**Proteins of human EDTA plasma digested with the iST kit and measured by DIA on a Q Exactive HF-X**

Blood from healthy volunteers was drawn into EDTA tubes, which prevent clotting by chelating calcium, and the plasma from several donors was pooled. Proteins were denatured, reduced, alkylated and digested in a single-tube kit without any depletion or enrichment step. Peptides were measured by data-independent acquisition on an Orbitrap instrument. Without depletion, the plasma proteome is dominated by a few very abundant proteins, and low-abundance proteins are hard to detect.

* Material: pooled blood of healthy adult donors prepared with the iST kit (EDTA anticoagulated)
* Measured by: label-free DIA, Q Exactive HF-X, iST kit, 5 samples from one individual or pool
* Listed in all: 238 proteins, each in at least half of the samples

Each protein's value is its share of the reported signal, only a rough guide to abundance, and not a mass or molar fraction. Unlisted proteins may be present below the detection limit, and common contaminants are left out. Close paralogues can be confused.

* ALB Albumin [P02768] | 28%
* IGHG1 Immunoglobulin heavy constant gamma 1 [P01857] | 11%
* IGKC Immunoglobulin kappa constant [P01834] | 6.1%
* APOA1 Apolipoprotein A-I [P02647] | 5.1%
* IGHG2 Immunoglobulin heavy constant gamma 2 [P01859] | 4.2%
* FGB Fibrinogen beta chain [P02675] | 2.3%
* IGLL5 Immunoglobulin lambda-like polypeptide 5 [B9A064] | 2.3%
* IGHG4 Immunoglobulin heavy constant gamma 4 [P01861] | 2.3%
* HP Haptoglobin [P00738] | 2%
* IGHA1 Immunoglobulin heavy constant alpha 1 [P01876] | 2%
* APOA2 Apolipoprotein A-II [P02652] | 1.9%
* TF Serotransferrin [P02787] | 1.8%
* SERPINA1 Alpha-1-antitrypsin [P01009] | 1.7%
* FGA Fibrinogen alpha chain [P02671] | 1.6%
* C3 Complement C3 [P01024] | 1.6%
* FGG Fibrinogen gamma chain [P02679] | 1.6%
* HBB Hemoglobin subunit beta [P68871] | 1.5%
* HPX Hemopexin [P02790] | 1.4%
* IGLC2/IGLC3 Immunoglobulin lambda constant 2 [P0DOY2] | 1.4%
* A2M Alpha-2-macroglobulin [P01023] | 1.4%
* IGLC7 Immunoglobulin lambda constant 7 [A0M8Q6] | 0.98%
* TTR Transthyretin [P02766] | 0.81%
* HBA1 Hemoglobin subunit alpha [P69905] | 0.7%
* IGKV3-20 Immunoglobulin kappa variable 3-20 [P01619] | 0.69%
* ORM1 Alpha-1-acid glycoprotein 1 [P02763] | 0.56%
* F13A1 Coagulation factor XIII A chain [P00488] | 0.56%
* APOC3 Apolipoprotein C-III [P02656] | 0.54%
* CP Ceruloplasmin [P00450] | 0.48%
* SERPING1 Plasma protease C1 inhibitor [P05155] | 0.44%
* SERPINA3 Alpha-1-antichymotrypsin [P01011] | 0.41%
* APOB Apolipoprotein B-100 [P04114] | 0.4%
* APOC1 Apolipoprotein C-I [P02654] | 0.38%
* IGHM Immunoglobulin heavy constant mu [P01871] | 0.37%
* VTN Vitronectin [P04004] | 0.36%
* GC Vitamin D-binding protein [P02774] | 0.35%
* CLU Clusterin [P10909] | 0.33%
* PLG Plasminogen [P00747] | 0.33%
* IGKV3D-15 Immunoglobulin kappa variable 3D-15 [A0A087WSY6] | 0.32%
* C4B Complement C4-B [P0C0L5] | 0.27%
* CFB Complement factor B [P00751] | 0.27%
* FN1 Fibronectin [P02751] | 0.26%
* APOA4 Apolipoprotein A-IV [P06727] | 0.26%
* KNG1 Kininogen-1 [P01042] | 0.26%
* SERPINC1 Antithrombin-III [P01008] | 0.25%
* ITIH4 Inter-alpha-trypsin inhibitor heavy chain H4 [Q14624] | 0.25%
* A1BG Alpha-1B-glycoprotein [P04217] | 0.24%
* ITIH2 Inter-alpha-trypsin inhibitor heavy chain H2 [P19823] | 0.24%
* AHSG Alpha-2-HS-glycoprotein [P02765] | 0.24%
* APOH Beta-2-glycoprotein 1 [P02749] | 0.23%
* IGKV3-11 Immunoglobulin kappa variable 3-11 [P04433] | 0.23%
* IGHV3-15 Immunoglobulin heavy variable 3-15 [A0A0B4J1V0] | 0.2%
* IGKV2-29 Immunoglobulin kappa variable 2-29 [A2NJV5] | 0.2%
* ORM2 Alpha-1-acid glycoprotein 2 [P19652] | 0.19%
* F2 Prothrombin [P00734] | 0.18%
* LRG1 Leucine-rich alpha-2-glycoprotein [P02750] | 0.17%
* APOD Apolipoprotein D [P05090] | 0.16%
* APOC2 Apolipoprotein C-II [P02655] | 0.16%
* APOE Apolipoprotein E [P02649] | 0.15%
* HRG Histidine-rich glycoprotein [P04196] | 0.15%
* AGT Angiotensinogen [P01019] | 0.15%
* CFH Complement factor H [P08603] | 0.14%
* SERPINF2 Alpha-2-antiplasmin [P08697] | 0.14%
* AZGP1 Zinc-alpha-2-glycoprotein [P25311] | 0.13%
* APCS Serum amyloid P-component [P02743] | 0.12%
* C9 Complement component C9 [P02748] | 0.11%
* IGKV1-5 Immunoglobulin kappa variable 1-5 [P01602] | 0.11%, seen in 4 of 5
* PON1 Serum paraoxonase/arylesterase 1 [P27169] | 0.11%
* GSN Gelsolin [P06396] | 0.1%
* JCHAIN Immunoglobulin J chain [P01591] | 0.099%
* C4BPA C4b-binding protein alpha chain [P04003] | 0.097%
* IGHV3-30/IGHV3-30-5 Immunoglobulin heavy variable 3-30 [P01768] | 0.096%
* ITIH1 Inter-alpha-trypsin inhibitor heavy chain H1 [P19827] | 0.094%
* IGHV3-7 Immunoglobulin heavy variable 3-7 [P01780] | 0.09%
* IGHV3-49 Immunoglobulin heavy variable 3-49 [A0A0A0MS15] | 0.089%
* P0DOX7 Immunoglobulin kappa light chain | 0.088%
* SERPIND1 Heparin cofactor 2 [P05546] | 0.087%
* C4A Complement C4-A [P0C0L4] | 0.087%
* AMBP Protein AMBP [P02760] | 0.087%
* C1QA Complement C1q subcomponent subunit A [P02745] | 0.082%
* C1S Complement C1s subcomponent [P09871] | 0.078%
* IGHV6-1 Immunoglobulin heavy variable 6-1 [A0A0B4J1U7] | 0.073%
* IGHG3 Immunoglobulin heavy constant gamma 3 [P01860] | 0.069%
* RBP4 Retinol-binding protein 4 [P02753] | 0.067%
* APOM Apolipoprotein M [O95445] | 0.067%
* CPB2 Carboxypeptidase B2 [Q96IY4] | 0.067%
* GPLD1 Phosphatidylinositol-glycan-specific phospholipase D [P80108] | 0.062%
* C5 Complement C5 [P01031] | 0.058%
* HPR Haptoglobin-related protein [P00739] | 0.056%
* AFM Afamin [P43652] | 0.055%
* HBD Hemoglobin subunit delta [P02042] | 0.054%
* IGLV3-21 Immunoglobulin lambda variable 3-21 [P80748] | 0.054%
* PROS1 Vitamin K-dependent protein S [P07225] | 0.054%
* IGHV2-70D Immunoglobulin heavy variable 2-70D [A0A0C4DH43] | 0.054%
* IGHV4-34 Immunoglobulin heavy variable 4-34 [P06331] | 0.051%
* C1QC Complement C1q subcomponent subunit C [P02747] | 0.051%
* IGHV5-51 Immunoglobulin heavy variable 5-51 [A0A0C4DH38] | 0.049%
* IGFALS Insulin-like growth factor-binding protein complex acid labile subunit [P35858] | 0.045%
* IGKV4-1 Immunoglobulin kappa variable 4-1 [P06312] | 0.04%
* LUM Lumican [P51884] | 0.04%
* IGHV3-74 Immunoglobulin heavy variable 3-74 [A0A0B4J1X5] | 0.04%
* SERPINF1 Pigment epithelium-derived factor [P36955] | 0.038%
* IGKV2-28/IGKV2D-28 Immunoglobulin kappa variable 2-28 [A0A075B6P5] | 0.037%
* IGHD Immunoglobulin heavy constant delta [P01880] | 0.037%
* C7 Complement component C7 [P10643] | 0.036%
* CFI Complement factor I [P05156] | 0.035%
* ITIH3 Inter-alpha-trypsin inhibitor heavy chain H3 [Q06033] | 0.034%
* SERPINA6 Corticosteroid-binding globulin [P08185] | 0.034%
* CPN2 Carboxypeptidase N subunit 2 [P22792] | 0.034%
* APOL1 Apolipoprotein L1 [O14791] | 0.034%
* C1R Complement C1r subcomponent [P00736] | 0.033%
* IGLV1-47 Immunoglobulin lambda variable 1-47 [P01700] | 0.033%
* KLKB1 Plasma kallikrein [P03952] | 0.032%
* SAA4 Serum amyloid A-4 protein [P35542] | 0.031%
* IGLV3-27 Immunoglobulin lambda variable 3-27 [P01718] | 0.031%
* F12 Coagulation factor XII [P00748] | 0.03%
* ECM1 Extracellular matrix protein 1 [Q16610] | 0.028%
* C6 Complement component C6 [P13671] | 0.028%
* IGLV7-43 Immunoglobulin lambda variable 7-43 [P04211] | 0.028%
* P0DOX2 Immunoglobulin alpha-2 heavy chain | 0.024%
* PGLYRP2 N-acetylmuramoyl-L-alanine amidase [Q96PD5] | 0.024%
* FBLN1 Fibulin-1 [P23142] | 0.023%
* CLEC3B Tetranectin [P05452] | 0.023%
* IGHV4-4 Immunoglobulin heavy variable 4-4 [A0A075B6R2] | 0.022%
* VWF von Willebrand factor [P04275] | 0.022%
* FETUB Fetuin-B [Q9UGM5] | 0.022%
* SERPINA4 Kallistatin [P29622] | 0.021%
* C8B Complement component C8 beta chain [P07358] | 0.021%
* IGLL1 Immunoglobulin lambda-like polypeptide 1 [P15814] | 0.021%, seen in 4 of 5
* CD5L CD5 antigen-like [O43866] | 0.021%
* C1QB Complement C1q subcomponent subunit B [P02746] | 0.02%
* CFHR1 Complement factor H-related protein 1 [Q03591] | 0.02%
* CNDP1 Beta-Ala-His dipeptidase [Q96KN2] | 0.02%
* IGHV1-69 Immunoglobulin heavy variable 1-69 [P01742] | 0.02%
* TGFBI Transforming growth factor-beta-induced protein ig-h3 [Q15582] | 0.019%
* IGKV1-27 Immunoglobulin kappa variable 1-27 [A0A075B6S5] | 0.019%
* IGKV1-39/IGKV1D-39 Immunoglobulin kappa variable 1-39 [P01597] | 0.019%
* F10 Coagulation factor X [P00742] | 0.018%
* LPA Apolipoprotein(a) [P08519] | 0.018%
* SAA1 Serum amyloid A-1 protein [P0DJI8] | 0.018%
* PZP Pregnancy zone protein [P20742] | 0.018%
* SERPINA7 Thyroxine-binding globulin [P05543] | 0.017%
* IGHV1-18 Immunoglobulin heavy variable 1-18 [A0A0C4DH31] | 0.017%
* FCN3 Ficolin-3 [O75636] | 0.016%
* MASP1 Mannan-binding lectin serine protease 1 [P48740] | 0.016%
* IGLV8-61 Immunoglobulin lambda variable 8-61 [A0A075B6I0] | 0.016%
* SELENOP Selenoprotein P [P49908] | 0.014%
* IGHV2-5 Immunoglobulin heavy variable 2-5 [P01817] | 0.014%
* C8G Complement component C8 gamma chain [P07360] | 0.014%
* LGALS3BP Galectin-3-binding protein [Q08380] | 0.013%
* PON3 Serum paraoxonase/lactonase 3 [Q15166] | 0.013%
* CA1 Carbonic anhydrase 1 [P00915] | 0.013%
* F13B Coagulation factor XIII B chain [P05160] | 0.012%
* C8A Complement component C8 alpha chain [P07357] | 0.012%
* C4BPB C4b-binding protein beta chain [P20851] | 0.012%
* LCAT Phosphatidylcholine-sterol acyltransferase [P04180] | 0.012%
* F5 Coagulation factor V [P12259] | 0.012%
* PPBP Platelet basic protein [P02775] | 0.011%
* IGHV5-10-1 Immunoglobulin heavy variable 5-10-1 [A0A0J9YXX1] | 0.011%
* GPX3 Glutathione peroxidase 3 [P22352] | 0.011%
* C2 Complement C2 [P06681] | 0.011%
* IGLV3-19 Immunoglobulin lambda variable 3-19 [P01714] | 0.011%
* IGLV3-9 Immunoglobulin lambda variable 3-9 [A0A075B6K5] | 0.0098%
* SERPINA5 Plasma serine protease inhibitor [P05154] | 0.0096%
* IGKV1-17 Immunoglobulin kappa variable 1-17 [P01599] | 0.0095%
* C1RL Complement C1r subcomponent-like protein [Q9NZP8] | 0.0094%
* PRG4 Proteoglycan 4 [Q92954] | 0.0087%
* APOF Apolipoprotein F [Q13790] | 0.0086%
* LBP Lipopolysaccharide-binding protein [P18428] | 0.0086%
* BCHE Cholinesterase [P06276] | 0.0086%
* PRDX2 Peroxiredoxin-2 [P32119] | 0.0085%
* CPN1 Carboxypeptidase N catalytic chain [P15169] | 0.0082%
* PROZ Vitamin K-dependent protein Z [P22891] | 0.0082%
* BTD Biotinidase [P43251] | 0.0082%
* IGLV6-57 Immunoglobulin lambda variable 6-57 [P01721] | 0.0082%, seen in 4 of 5
* PLTP Phospholipid transfer protein [P55058] | 0.0079%
* ATRN Attractin [O75882] | 0.0077%
* QSOX1 Sulfhydryl oxidase 1 [O00391] | 0.0075%
* ADIPOQ Adiponectin [Q15848] | 0.0073%
* APOC4 Apolipoprotein C-IV [P55056] | 0.0073%
* SHBG Sex hormone-binding globulin [P04278] | 0.0072%
* COMP Cartilage oligomeric matrix protein [P49747] | 0.0072%
* P0DOX3 Immunoglobulin delta heavy chain | 0.007%
* HGFAC Hepatocyte growth factor activator serine protease [Q04756] | 0.0068%
* IGLV3-10 Immunoglobulin lambda variable 3-10 [A0A075B6K4] | 0.0067%
* CFD Complement factor D [P00746] | 0.0064%
* IGHV3-72 Immunoglobulin heavy variable 3-72 [A0A0B4J1Y9] | 0.0064%
* MBL2 Mannose-binding protein C [P11226] | 0.0064%
* LYZ Lysozyme C [P61626] | 0.0063%
* PROC Vitamin K-dependent protein C [P04070] | 0.0061%
* IGLV4-69 Immunoglobulin lambda variable 4-69 [A0A075B6H9] | 0.0061%
* VASN Vasorin [Q6EMK4] | 0.0058%
* HABP2 Factor VII-activating protease [Q14520] | 0.0057%
* ACTB/ACTG1 Actin, cytoplasmic 1 [P60709] | 0.0052%
* CST3 Cystatin-C [P01034] | 0.0052%
* SERPINA10 Protein Z-dependent protease inhibitor [Q9UK55] | 0.005%
* IGHV2-26 Immunoglobulin heavy variable 2-26 [A0A0B4J1V2] | 0.0049%
* CFHR4 Complement factor H-related protein 4 [Q92496] | 0.0049%
* CDH5 Cadherin-5 [P33151] | 0.0048%
* MASP2 Mannan-binding lectin serine protease 2 [O00187] | 0.0046%
* MST1 Hepatocyte growth factor-like protein [P26927] | 0.0046%
* F9 Coagulation factor IX [P00740] | 0.0045%
* F11 Coagulation factor XI [P03951] | 0.0045%
* CD14 Monocyte differentiation antigen CD14 [P08571] | 0.0044%
* IGLV2-8 Immunoglobulin lambda variable 2-8 [P01709] | 0.0041%
* IGFBP3 Insulin-like growth factor-binding protein 3 [P17936] | 0.0041%
* FCGR3B Low affinity immunoglobulin gamma Fc region receptor III-B [O75015] | 0.0039%, seen in 4 of 5
* APMAP Adipocyte plasma membrane-associated protein [Q9HDC9] | 0.0039%
* CRTAC1 Cartilage acidic protein 1 [Q9NQ79] | 0.0032%
* EFEMP1 EGF-containing fibulin-like extracellular matrix protein 1 [Q12805] | 0.0032%
* CA2 Carbonic anhydrase 2 [P00918] | 0.0031%
* B2M Beta-2-microglobulin [P61769] | 0.0031%
* IGHV2-70 Immunoglobulin heavy variable 2-70 [P01814] | 0.003%
* PTPRG Receptor-type tyrosine-protein phosphatase gamma [P23470] | 0.003%, seen in 4 of 5
* LAMP2 Lysosome-associated membrane glycoprotein 2 [P13473] | 0.003%
* PIGR Polymeric immunoglobulin receptor [P01833] | 0.0028%
* SELL L-selectin [P14151] | 0.0026%, seen in 4 of 5
* DBH Dopamine beta-hydroxylase [P09172] | 0.0024%
* IGHV3-35 Probable non-functional immunoglobulin heavy variable 3-35 [A0A0C4DH35] | 0.0024%
* IGLV5-45 Immunoglobulin lambda variable 5-45 [A0A087WSX0] | 0.0023%
* FCN2 Ficolin-2 [Q15485] | 0.002%
* FCGBP IgGFc-binding protein [Q9Y6R7] | 0.0019%
* PCYOX1 Prenylcysteine oxidase 1 [Q9UHG3] | 0.0019%
* CAMP Cathelicidin antimicrobial peptide [P49913] | 0.0018%
* THBS1 Thrombospondin-1 [P07996] | 0.0018%
* IL1RAP Interleukin-1 receptor accessory protein [Q9NPH3] | 0.0018%
* TNXB Tenascin-X [P22105] | 0.0017%
* GP1BA Platelet glycoprotein Ib alpha chain [P07359] | 0.0016%
* HSPA5 Endoplasmic reticulum chaperone BiP [P11021] | 0.0015%
* MASP3 | 0.0015%
* TFRC Transferrin receptor protein 1 [P02786] | 0.0013%
* LCP1 Plastin-2 [P13796] | 0.0013%
* HBG1/HBG2 Hemoglobin subunit gamma-1 [P69891] | 0.0013%
* CAT Catalase [P04040] | 0.0012%
* BLVRB Flavin reductase (NADPH) [P30043] | 0.0012%, seen in 4 of 5
* HSPG2 Basement membrane-specific heparan sulfate proteoglycan core protein [P98160] | 0.0012%, seen in 4 of 5
* PEPD Xaa-Pro dipeptidase [P12955] | 0.00084%, seen in 3 of 5
* PLXDC2 Plexin domain-containing protein 2 [Q6UX71] | 0.00061%, seen in 4 of 5
* MCAM Cell surface glycoprotein MUC18 [P43121] | 0.00042%, seen in 3 of 5

Albumin, immunoglobulins, apolipoprotein A-I and the three fibrinogen chains rank near the top, as expected for neat plasma with intact clotting factors. Haemoglobin alpha and beta chains are also among the more abundant proteins, pointing to some red cell content or haemolysis in the sample. The five replicates are repeated preparations of one pool from three donors, so they reflect technical, not biological, variation.